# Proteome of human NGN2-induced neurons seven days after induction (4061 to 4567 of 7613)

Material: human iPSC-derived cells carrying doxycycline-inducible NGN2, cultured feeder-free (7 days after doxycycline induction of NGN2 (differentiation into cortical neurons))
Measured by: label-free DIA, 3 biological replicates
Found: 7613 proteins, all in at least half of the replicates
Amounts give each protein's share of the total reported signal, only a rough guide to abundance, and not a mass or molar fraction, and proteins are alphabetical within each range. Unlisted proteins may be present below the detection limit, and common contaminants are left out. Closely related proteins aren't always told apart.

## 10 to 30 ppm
AAMDC
AAR2
ABCA3
ABHD14B
ABHD6
ABL2
ACHE
AFG2A
AKAP1
AKT2
ALG13
ANAPC5
ANKZF1
ANXA1
AP3M2
AP3S2
AP4M1
APC2
ARFGAP1
ARHGAP5
ARHGEF1
ARL15
ARL5B
ARMH3
ASIC1
ASL
ATG16L1
ATG3
ATP11C
B3GALT6
BABAM1
BAG2
BAIAP2
BAZ1A
BAZ2B
BCAS2
BIRC6
BLTP2
BLTP3B
BMP2K
BOD1
BPTF
BSDC1
C19orf25
C8orf82
CA2
CACNB3
CAMK2G
CAPN7
CARD19
CARMIL1
CASTOR2
CASZ1
CBX8
CCDC134
CCDC25
CCDC86
CD2AP
CD46
CD55
CDC27
CDK13
CERK
CERS4
CETN2
CHCHD5
CHD1
CHKA
CHM
CIAO2A
CIC
CKM
CLCN4
CNNM3
CNOT11
COA7
COG3
COG7
COMMD7
COX19
CPEB4
CPNE4
CPT1A
CREB1
CRIP1
CRLF3
CSNK1G3
CTSL
CWF19L1
CXXC1
CYBC1
DAB2IP
DCC
DCLK1
DCUN1D3
DDX10
DERL2
DHRS13
DIRAS1
DISP2
DLG5
DMAP1
DMXL1
DNAAF5
DNAJB2
DNAJC16
DNAJC17
DNAJC2
DOHH
DOP1B
DPCD
DPP4
DPY19L3
DTNB
DUS3L
DUSP12
DUSP23
DUSP3
DVL2
DYSF
EED
EEIG2
EEPD1
EFNB3
EHBP1
EHD4
EIF1
EIF4ENIF1
ENPP1
EP400
EPHA5
EPN2
ERGIC2
ETFRF1
EXOG
EXTL3
FADD
FAM118B
FAM136A
FAM171A2
FAM20B
FAM91A1
FBXL16
FBXL18
FBXL19
FBXO21
FBXO38
FERRY3
FHIP1B
FIGNL2
FNDC3A
FOXK2
FSD1L
FXN
GABARAPL1
GCC2
GDAP2
GLE1
GLUL
GNB1L
GPC1
GPC6
GPD1L
GPR50
GPT2
GRAMD1A
GSKIP
HCN4
HDAC3
HEATR5B
HECW1
HGH1
HLA-A
HLCS
HOMER2
HSD11B2
IFIT5
IGLON5
INPP1
INPP5A
INPP5K
INTS2
INTS6
INTS8
IQSEC2
ISCA2
ITPK1
KATNA1
KAZN
KCMF1
KDM5C
KIAA0930
KIF1B
KIN
KNTC1
LARP4B
LCLAT1
LHFPL6
LIMS1
LMBRD2
LPCAT4
LYSMD1
MAGED1
MAN1B1
MAP2K3
MAP3K7
MAPK7
MCAT
MCC
MDP1
MED12
MED14
MED16
MED27
MED4
MED6
METTL1
METTL9
MGAT2
MIB1
MICALL1
MIEF1
MKRN1
MLST8
MLYCD
MMAA
MOB3A
MPHOSPH8
MRM3
MRPL52
MRTFA
MTCL2
MTFMT
MTMR6
MYH14
NAA20
NAA30
NAPRT
NCALD
NCAM2
NCAPD2
NDUFAF1
NEK3
NEURL4
NF2
NFXL1
NIBAN2
NIFK
NKAP
NMD3
NOP53
NRCAM
NRP2
NSUN4
NT5C3B
NUBP1
NUDT14
NUP58
NVL
OARD1
OPTN
ORMDL1
OSBPL10
OSBPL1A
P4HA1
PACC1
PACS2
PAF1
PAK3
PALM3
PANK3
PARD3
PATZ1
PCBD2
PCDHA4
PCDHB8/PCDHB3
PCTP
PDE1B
PDLIM4
PEX1
PEX14
PEX16
PEX19
PEX3
PEX5L
PGAP4
PHAF1
PHAX
PHOX2B
PHRF1
PI4KB
PICK1
PIGO
PIK3C2A
PIK3C3
PIN4
PIP5K1A
PITPNM1
PKP4
PLA2G15
PLCB1
PLCB4
PLCL1
PLEKHA1
PLSCR3
PLXNB1
POFUT2
POLD1
POLG
POLR1A
POLR1B
POLR1E
POLR2G
POLR3B
POLR3D
POLRMT
POU4F2
PPM1E
PPP1R10
PPP1R11
PPP6R1
PRODH
PRPF18
PRPF39
PRR36
PRRC1
PRSS12
PSD3
PSME3IP1
PSMG2
PTBP3
PTDSS1
PTP4A1
RAB2B
RAB39A
RAB3B
RABAC1
RABGGTB
RALGAPA2
RAMAC
RASA2
RB1
RBCK1
RBM5
RBM6
RBMXL1
RBSN
RDH13
REEP1
REM2
RFK
RFX3
RGMA
RING1
RIOX1
RNF123
ROBO3
RPAP1
RPL26L1
RPP25
RPRD1B
RPS6KA1
RRP7A
RSU1
RTN2
RTN4RL1
RWDD1
RXRB
S100A10
SBF2
SCAI
SCAP
SCML2
SCO2
SDF4
SDHC
SELENOF
SELENOI
SELENOM
SELENON
SEPTIN8
SERPINB1
SETD1A
SETMAR
SFXN5
SGSH
SHF
SIPA1L2
SIRT1
SIRT3
SIRT5
SLC12A6
SLC17A5
SLC1A2
SLC25A19
SLC30A1
SLC30A7
SLC4A7
SLC5A3
SLC7A6
SLFN14
SLMAP
SLTM
SMAD1
SMG6
SPDL1
SPG21
SPG7
SPHK2
SPOUT1
SPRYD7
SQSTM1
SRCAP
SRGAP1
SSU72
ST18
STAG1
STK4
STX17
STX1A
STX4
STXBP3
SUOX
SVOP
SYAP1
SYNRG
SYPL1
SYT4
SYT7
TAF7
TANC2
TBC1D5
TCEA2
TCEAL2
TECPR1
TGFBRAP1
THEM6
THNSL1
TIMM8B
TJP2
TLE5
TMCC1
TMEM115
TMEM132E
TMEM165
TMEM192
TMEM205
TMEM41B
TMEM68
TMEM87A
TNC
TNRC6B
TOE1
TP53BP2
TPRKB
TRAF2
TRAM1
TRIP11
TRIP13
TRMT1
TRMT61B
TSC1
TSPAN14
TSPYL1
TTI2
TTL
TTPAL
TXNL4A
UBE2H
UBE2L6
UBE2V2
UBE4A
UBR2
UBTD2
UBXN4
UBXN8
UHRF2
UPF3B
UPRT
USE1
USP9Y
UTP11
VANGL1
VPS39
VPS72
VWA5A
WASF2
WDFY2
WDR74
WIZ
XPO6
YBEY
YBX3
YIF1A
YIPF6
ZBTB48
ZC3HAV1
ZCCHC17
ZDHHC3
ZNF219
ZNF24
ZNF318
ZNF451
ZNF598
ZNF629
ZNRF1
ZZEF1